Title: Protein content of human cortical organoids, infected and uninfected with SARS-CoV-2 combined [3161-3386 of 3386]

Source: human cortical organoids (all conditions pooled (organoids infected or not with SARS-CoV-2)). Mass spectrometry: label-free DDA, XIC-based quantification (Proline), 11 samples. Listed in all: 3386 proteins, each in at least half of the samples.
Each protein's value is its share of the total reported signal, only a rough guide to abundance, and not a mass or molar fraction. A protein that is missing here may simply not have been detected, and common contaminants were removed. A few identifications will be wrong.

rank	gene	protein_id	protein_name	abundance (ppm)	found_in
3161	MLYCD	O95822	Malonyl-CoA decarboxylase, mitochondrial	6.4	10/11
3162	SNX17	Q15036	Sorting nexin-17	6.4	7/11
3163	COG2	Q14746	Conserved oligomeric Golgi complex subunit 2	6.4	10/11
3164	RAB11A	P62491	Ras-related protein Rab-11A	6.4	8/11
3165	GABRB3	P28472	Gamma-aminobutyric acid receptor subunit beta-3	6.4	10/11
3166	GTF3C2	Q8WUA4	General transcription factor 3C polypeptide 2	6.3	9/11
3167	COG3	Q96JB2	Conserved oligomeric Golgi complex subunit 3	6.3	11/11
3168	HSD17B7	P56937	3-keto-steroid reductase/17-beta-hydroxysteroid dehydrogenase 7	6.2	10/11
3169	LY6H	O94772	Lymphocyte antigen 6H	6.2	10/11
3170	IFT56	A0AVF1	Intraflagellar transport protein 56	6.2	10/11
3171	FGFBP3	Q8TAT2	Fibroblast growth factor-binding protein 3	6.2	7/11
3172	PDIA5	Q14554	Protein disulfide-isomerase A5	6.2	9/11
3173	TUBB4B	P68371	Tubulin beta-4B chain	6.2	9/11
3174	ABCB10	Q9NRK6	ATP-binding cassette sub-family B member 10, mitochondrial	6.2	10/11
3175	GALNS	P34059	N-acetylgalactosamine-6-sulfatase	6.1	11/11
3176	MAN1B1	Q9UKM7	Endoplasmic reticulum mannosyl-oligosaccharide 1,2-alpha-mannosidase	6.1	10/11
3177	MAGED4	Q96JG8	Melanoma-associated antigen D4	6.1	10/11
3178	JAGN1	Q8N5M9	Protein jagunal homolog 1	6.1	9/11
3179	RPE65	Q16518	Retinoid isomerohydrolase	6.1	7/11
3180	POLR2G	P62487	DNA-directed RNA polymerase II subunit RPB7	6.1	9/11
3181	TRMT6	Q9UJA5	tRNA (adenine(58)-N(1))-methyltransferase non-catalytic subunit TRM6	6.1	7/11
3182	AKAP17A	Q02040	A-kinase anchor protein 17A	6.1	11/11
3183	SCLY	Q96I15	Selenocysteine lyase	6	8/11
3184	STX18	Q9P2W9	Syntaxin-18	6	8/11
3185	INTS2	Q9H0H0	Integrator complex subunit 2	5.9	11/11
3186	ACSL6	Q9UKU0	Long-chain-fatty-acid--CoA ligase 6	5.9	6/11
3187	FAHD2B	Q6P2I3	Oxaloacetate tautomerase FAHD2B, mitochondrial	5.9	11/11
3188	COMMD2	Q86X83	COMM domain-containing protein 2	5.8	8/11
3189	IBA57	Q5T440	Iron-sulfur cluster assembly factor IBA57, mitochondrial	5.8	10/11
3190	BBS4	Q96RK4	BBSome complex member BBS4	5.8	11/11
3191	SF3B5	Q9BWJ5	Splicing factor 3B subunit 5	5.8	9/11
3192	LONP2	Q86WA8	Lon protease homolog 2, peroxisomal	5.8	11/11
3193	RFT1	Q96AA3	Man(5)GlcNAc(2)-PP-dolichol translocation protein RFT1	5.8	10/11
3194	CSNK1E	P49674	Casein kinase I isoform epsilon	5.8	9/11
3195	TMCO3	Q6UWJ1	Transmembrane and coiled-coil domain-containing protein 3	5.7	10/11
3196	PPP1R2	P41236	Protein phosphatase inhibitor 2	5.7	11/11
3197	EPHA4	P54764	Ephrin type-A receptor 4	5.7	11/11
3198	GIT2	Q14161	ARF GTPase-activating protein GIT2	5.6	11/11
3199	CAPS	Q13938	Calcyphosin	5.6	8/11
3200	AGAP1	Q9UPQ3	Arf-GAP with GTPase, ANK repeat and PH domain-containing protein 1	5.6	8/11
3201	ATP6V0C	P27449	V-type proton ATPase 16 kDa proteolipid subunit c	5.6	7/11
3202	LGALS3	P17931	Galectin-3	5.6	10/11
3203	KYAT1	Q16773	Kynurenine--oxoglutarate transaminase 1	5.6	10/11
3204	PARS2	Q7L3T8	Probable proline--tRNA ligase, mitochondrial	5.6	10/11
3205	TNC	P24821	Tenascin	5.6	9/11
3206	PDCD11	Q14690	Protein RRP5 homolog	5.5	11/11
3207	TRAPPC12	Q8WVT3	Trafficking protein particle complex subunit 12	5.5	11/11
3208	NOC3L	Q8WTT2	Nucleolar complex protein 3 homolog	5.5	9/11
3209	MGMT	P16455	Methylated-DNA--protein-cysteine methyltransferase	5.5	8/11
3210	SPAG1	Q07617	Sperm-associated antigen 1	5.5	7/11
3211	RFX2	P48378	DNA-binding protein RFX2	5.5	11/11
3212	SLC27A2	O14975	Long-chain fatty acid transport protein 2	5.5	11/11
3213	KPNA5	O15131	Importin subunit alpha-6	5.5	10/11
3214	ARAF	P10398	Serine/threonine-protein kinase A-Raf	5.4	8/11
3215	RBM3	P98179	RNA-binding protein 3	5.4	10/11
3216	RSPH3	Q86UC2	Radial spoke head protein 3 homolog	5.4	7/11
3217	CD2AP	Q9Y5K6	CD2-associated protein	5.4	10/11
3218	MT-ND1	P03886	NADH-ubiquinone oxidoreductase chain 1	5.4	10/11
3219	GSTT1	P30711	Glutathione S-transferase theta-1	5.3	10/11
3220	SLC4A10	Q6U841	Sodium-driven chloride bicarbonate exchanger	5.3	9/11
3221	ATP11C	Q8NB49	Phospholipid-transporting ATPase IG	5.3	7/11
3222	TNNI1	P19237	Troponin I, slow skeletal muscle	5.3	7/11
3223	POMT2	Q9UKY4	Protein O-mannosyl-transferase 2	5.2	9/11
3224	CSRP3	P50461	Cysteine and glycine-rich protein 3	5.2	7/11
3225	IMPDH1	P20839	Inosine-5'-monophosphate dehydrogenase 1	5.2	8/11
3226	MTARC2	Q969Z3	Mitochondrial amidoxime reducing component 2	5.1	8/11
3227	HSPG2	P98160	Basement membrane-specific heparan sulfate proteoglycan core protein	5.1	8/11
3228	OTUD6B	Q8N6M0	Deubiquitinase OTUD6B	5.1	7/11
3229	IGFBPL1	Q8WX77	Insulin-like growth factor-binding protein-like 1	5.1	11/11
3230	RAB11FIP2	Q7L804	Rab11 family-interacting protein 2	5.1	10/11
3231	DCTPP1	Q9H773	dCTP pyrophosphatase 1	5	9/11
3232	DHRS1	Q96LJ7	Dehydrogenase/reductase SDR family member 1	5	11/11
3233	ITPKB	P27987	Inositol-trisphosphate 3-kinase B	5	10/11
3234	FN1	P02751	Fibronectin	5	6/11
3235	ALG6	Q9Y672	Dolichyl pyrophosphate Man9GlcNAc2 alpha-1,3-glucosyltransferase	5	9/11
3236	IFT88	Q13099	Intraflagellar transport protein 88 homolog	5	9/11
3237	EIF4G3	O43432	Eukaryotic translation initiation factor 4 gamma 3	5	11/11
3238	SEPSECS	Q9HD40	O-phosphoseryl-tRNA(Sec) selenium transferase	5	10/11
3239	CAMK1	Q14012	Calcium/calmodulin-dependent protein kinase type 1	5	7/11
3240	ATPAF1	Q5TC12	ATP synthase mitochondrial F1 complex assembly factor 1	4.9	10/11
3241	RING1	Q06587	E3 ubiquitin-protein ligase RING1	4.9	6/11
3242	SPA17	Q15506	Sperm surface protein Sp17	4.9	8/11
3243	OCLN	Q16625	Occludin	4.9	9/11
3244	F8A1	P23610	40-kDa huntingtin-associated protein	4.9	9/11
3245	BCS1L	Q9Y276	Mitochondrial chaperone BCS1	4.8	7/11
3246	AAGAB	Q6PD74	Alpha- and gamma-adaptin-binding protein p34	4.8	7/11
3247	CRYAA	P02489	Alpha-crystallin A chain	4.8	10/11
3248	EPPK1	P58107	Epiplakin	4.7	9/11
3249	TOMM34	Q15785	Mitochondrial import receptor subunit TOM34	4.7	11/11
3250	COLEC12	Q5KU26	Collectin-12	4.7	7/11
3251	PI4KA	P42356	Phosphatidylinositol 4-kinase alpha	4.7	10/11
3252	CKMT2	P17540	Creatine kinase S-type, mitochondrial	4.7	8/11
3253	SNX8	Q9Y5X2	Sorting nexin-8	4.6	10/11
3254	ACTR3B	Q9P1U1	Actin-related protein 3B	4.6	6/11
3255	ZBTB18	Q99592	Zinc finger and BTB domain-containing protein 18	4.6	7/11
3256	MBLAC2	Q68D91	Acyl-coenzyme A thioesterase MBLAC2	4.6	6/11
3257	DCUN1D1	Q96GG9	DCN1-like protein 1	4.6	11/11
3258	MTARC1	Q5VT66	Mitochondrial amidoxime-reducing component 1	4.6	9/11
3259	MAU2	Q9Y6X3	MAU2 chromatid cohesion factor homolog	4.6	9/11
3260	GUCY1B1	Q02153	Guanylate cyclase soluble subunit beta-1	4.6	8/11
3261	VASP	P50552	Vasodilator-stimulated phosphoprotein	4.6	10/11
3262	SLC12A9	Q9BXP2	Solute carrier family 12 member 9	4.5	6/11
3263	GCLM	P48507	Glutamate--cysteine ligase regulatory subunit	4.5	7/11
3264	IFT70A	Q86WT1	Intraflagellar transport protein 70A	4.4	9/11
3265	HPCAL1	P37235	Hippocalcin-like protein 1	4.4	6/11
3266	SLC8A2	Q9UPR5	Sodium/calcium exchanger 2	4.4	10/11
3267	KIF5A	Q12840	Kinesin heavy chain isoform 5A	4.4	8/11
3268	TTI1	O43156	TELO2-interacting protein 1 homolog	4.4	11/11
3269	HERC4	Q5GLZ8	Probable E3 ubiquitin-protein ligase HERC4	4.4	10/11
3270	NGFR	P08138	Tumor necrosis factor receptor superfamily member 16	4.4	10/11
3271	HMGCS2	P54868	Hydroxymethylglutaryl-CoA synthase, mitochondrial	4.3	7/11
3272	GOLM1	Q8NBJ4	Golgi membrane protein 1	4.3	9/11
3273	H1-1	Q02539	Histone H1.1	4.3	6/11
3274	ATL3	Q6DD88	Atlastin-3	4.2	10/11
3275	ATG16L1	Q676U5	Autophagy-related protein 16-1	4.2	7/11
3276	SMC2	O95347	Structural maintenance of chromosomes protein 2	4.2	7/11
3277	NUP188	Q5SRE5	Nucleoporin NUP188	4.1	11/11
3278	BBS5	Q8N3I7	BBSome complex member BBS5	4.1	8/11
3279	GRIPAP1	Q4V328	GRIP1-associated protein 1	4.1	7/11
3280	MYH4	Q9Y623	Myosin-4	4.1	6/11
3281	PAM	P19021	Peptidyl-glycine alpha-amidating monooxygenase	4.1	8/11
3282	SMAD5	Q99717	Mothers against decapentaplegic homolog 5	4.1	9/11
3283	CLK1	P49759	Dual specificity protein kinase CLK1	4.1	7/11
3284	ARFGEF1	Q9Y6D6	Brefeldin A-inhibited guanine nucleotide-exchange protein 1	4.1	8/11
3285	PAK4	O96013	Serine/threonine-protein kinase PAK 4	4.1	10/11
3286	TMEM68	Q96MH6	DGAT1/2-independent enzyme synthesizing storage lipids	4	11/11
3287	CYP20A1	Q6UW02	Cytochrome P450 20A1	4	6/11
3288	AUH	Q13825	Methylglutaconyl-CoA hydratase, mitochondrial	4	9/11
3289	WNK3	Q9BYP7	Serine/threonine-protein kinase WNK3	3.9	8/11
3290	RPL36A	P83881	Large ribosomal subunit protein eL42	3.9	9/11
3291	SLC7A6	Q92536	Y+L amino acid transporter 2	3.9	8/11
3292	DST	Q03001	Dystonin	3.9	9/11
3293	TGOLN2	O43493	Trans-Golgi network integral membrane protein 2	3.9	11/11
3294	MED25	Q71SY5	Mediator of RNA polymerase II transcription subunit 25	3.8	10/11
3295	DDHD2	O94830	Triacylglycerol hydrolase DDHD2	3.8	8/11
3296	KCMF1	Q9P0J7	E3 ubiquitin-protein ligase KCMF1	3.8	11/11
3297	SPAG6	O75602	Sperm-associated antigen 6	3.8	9/11
3298	CAST	P20810	Calpastatin	3.7	7/11
3299	MPP1	Q00013	55 kDa erythrocyte membrane protein	3.7	9/11
3300	AGO3	Q9H9G7	Protein argonaute-3	3.7	8/11
3301	ZMYM2	Q9UBW7	Zinc finger MYM-type protein 2	3.7	6/11
3302	SSBP2	P81877	Single-stranded DNA-binding protein 2	3.7	10/11
3303	LZIC	Q8WZA0	Protein LZIC	3.7	6/11
3304	CHD1L	Q86WJ1	Chromodomain-helicase-DNA-binding protein 1-like	3.6	7/11
3305	CHD3	Q12873	Chromodomain-helicase-DNA-binding protein 3	3.6	11/11
3306	MYCBP2	O75592	E3 ubiquitin-protein ligase MYCBP2	3.6	7/11
3307	CLN3	Q13286	Battenin	3.6	6/11
3308	GNPDA2	Q8TDQ7	Glucosamine-6-phosphate deaminase 2	3.5	6/11
3309	WNT3	P56703	Proto-oncogene Wnt-3	3.5	8/11
3310	SMAD1	Q15797	Mothers against decapentaplegic homolog 1	3.5	9/11
3311	RBBP9	O75884	Serine hydrolase RBBP9	3.5	6/11
3312	CFAP52	Q8N1V2	Cilia- and flagella-associated protein 52	3.4	10/11
3313	SLC12A5	Q9H2X9	Solute carrier family 12 member 5	3.4	9/11
3314	IGF1R	P08069	Insulin-like growth factor 1 receptor	3.4	7/11
3315	STK11IP	Q8N1F8	Serine/threonine-protein kinase 11-interacting protein	3.4	10/11
3316	DDX52	Q9Y2R4	Probable ATP-dependent RNA helicase DDX52	3.4	10/11
3317	BRAF	P15056	Serine/threonine-protein kinase B-raf	3.4	10/11
3318	GPR50	Q13585	Melatonin-related receptor	3.4	8/11
3319	HMGN1	P05114	Non-histone chromosomal protein HMG-14	3.4	6/11
3320	RRAS	P10301	Ras-related protein R-Ras	3.3	8/11
3321	RFX3	P48380	Transcription factor RFX3	3.3	7/11
3322	NFKB1	P19838	Nuclear factor NF-kappa-B p105 subunit	3.3	6/11
3323	SLC20A2	Q08357	Sodium-dependent phosphate transporter 2	3.3	6/11
3324	PFKFB2	O60825	6-phosphofructo-2-kinase/fructose-2,6-bisphosphatase 2	3.3	7/11
3325	SNUPN	O95149	Snurportin-1	3.3	8/11
3326	RSPH1	Q8WYR4	Radial spoke head 1 homolog	3.2	6/11
3327	TXNDC12	O95881	Thioredoxin domain-containing protein 12	3.2	8/11
3328	APOL2	Q9BQE5	Apolipoprotein L2	3.2	11/11
3329	KIF4A	O95239	Chromosome-associated kinesin KIF4A	3.2	8/11
3330	RPA3	P35244	Replication protein A 14 kDa subunit	3.1	7/11
3331	P3H3	Q8IVL6	Prolyl 3-hydroxylase 3	3.1	8/11
3332	RBSN	Q9H1K0	Rabenosyn-5	3.1	6/11
3333	MAP2K3	P46734	Dual specificity mitogen-activated protein kinase kinase 3	3.1	11/11
3334	GALNT1	Q10472	Polypeptide N-acetylgalactosaminyltransferase 1	3.1	7/11
3335	KATNAL1	Q9BW62	Katanin p60 ATPase-containing subunit A-like 1	3.1	6/11
3336	LPL	P06858	Lipoprotein lipase	3.1	7/11
3337	AADAT	Q8N5Z0	Kynurenine/alpha-aminoadipate aminotransferase, mitochondrial	3	9/11
3338	RPL36AL	Q969Q0	Ribosomal protein eL42-like	2.9	9/11
3339	ARF1	P84077	ADP-ribosylation factor 1	2.9	7/11
3340	CAND2	O75155	Cullin-associated NEDD8-dissociated protein 2	2.8	9/11
3341	TSC2	P49815	Tuberin	2.8	9/11
3342	NUBPL	Q8TB37	Iron-sulfur cluster transfer protein NUBPL	2.8	9/11
3343	ARAP1	Q96P48	Arf-GAP with Rho-GAP domain, ANK repeat and PH domain-containing protein 1	2.7	8/11
3344	HIP1R	O75146	Huntingtin-interacting protein 1-related protein	2.6	9/11
3345	KALRN	O60229	Kalirin	2.6	11/11
3346	SMC4	Q9NTJ3	Structural maintenance of chromosomes protein 4	2.6	6/11
3347	PTBP3	O95758	Polypyrimidine tract-binding protein 3	2.5	6/11
3348	SLC7A8	Q9UHI5	Large neutral amino acids transporter small subunit 2	2.5	7/11
3349	CPD	O75976	Carboxypeptidase D	2.5	7/11
3350	MARK2	Q7KZI7	Serine/threonine-protein kinase MARK2	2.5	6/11
3351	MFF	Q9GZY8	Mitochondrial fission factor	2.5	6/11
3352	SSBP3	Q9BWW4	Single-stranded DNA-binding protein 3	2.4	6/11
3353	HSPA1L	P34931	Heat shock 70 kDa protein 1-like	2.4	6/11
3354	VARS2	Q5ST30	Valine--tRNA ligase, mitochondrial	2.4	10/11
3355	SOX2	P48431	Transcription factor SOX-2	2.4	6/11
3356	SLC12A4	Q9UP95	Solute carrier family 12 member 4	2.4	9/11
3357	CLYBL	Q8N0X4	Citramalyl-CoA lyase, mitochondrial	2.3	7/11
3358	CBLN1	P23435	Cerebellin-1	2.3	7/11
3359	RFC1	P35251	Replication factor C subunit 1	2.3	10/11
3360	ATP8A1	Q9Y2Q0	Phospholipid-transporting ATPase IA	2.3	6/11
3361	TCF4	P15884	Transcription factor 4	2.3	6/11
3362	PTMS	P20962	Parathymosin	2.2	9/11
3363	TOM1L1	O75674	TOM1-like protein 1	2.2	7/11
3364	UPF2	Q9HAU5	Regulator of nonsense transcripts 2	2.1	8/11
3365	PLXNA4	Q9HCM2	Plexin-A4	2.1	9/11
3366	KIF2C	Q99661	Kinesin-like protein KIF2C	2.1	7/11
3367	FBXO6	Q9NRD1	F-box only protein 6	2	6/11
3368	PGAM2	P15259	Phosphoglycerate mutase 2	2	6/11
3369	ASAP1	Q9ULH1	Arf-GAP with SH3 domain, ANK repeat and PH domain-containing protein 1	2	6/11
3370	OGDHL	Q9ULD0	2-oxoglutarate dehydrogenase-like, mitochondrial	2	6/11
3371	TCF12	Q99081	Transcription factor 12	1.8	6/11
3372	LIN28A	Q9H9Z2	Protein lin-28 homolog A	1.7	6/11
3373	PPIC	P45877	Peptidyl-prolyl cis-trans isomerase C	1.7	6/11
3374	TFAP2A	P05549	Transcription factor AP-2-alpha	1.7	6/11
3375	PLXNA3	P51805	Plexin-A3	1.5	7/11
3376	NDUFS4	O43181	NADH dehydrogenase [ubiquinone] iron-sulfur protein 4, mitochondrial	1.5	8/11
3377	ROCK1	Q13464	Rho-associated protein kinase 1	1.4	6/11
3378	GRK5	P34947	G protein-coupled receptor kinase 5	1.3	6/11
3379	H1-4	P10412	Histone H1.4	1.2	10/11
3380	PLXNC1	O60486	Plexin-C1	1.1	6/11
3381	CGNL1	Q0VF96	Cingulin-like protein 1	1.1	6/11
3382	CBX2	Q14781	Chromobox protein homolog 2	0.98	8/11
3383	TBCK	Q8TEA7	TBC domain-containing protein kinase-like protein	0.7	10/11
3384	TRIM67	Q6ZTA4	Tripartite motif-containing protein 67	0.59	6/11
3385	ODF2	Q5BJF6	Outer dense fiber protein 2	0.46	7/11
3386	CBLB	Q13191	E3 ubiquitin-protein ligase CBL-B	0.17	6/11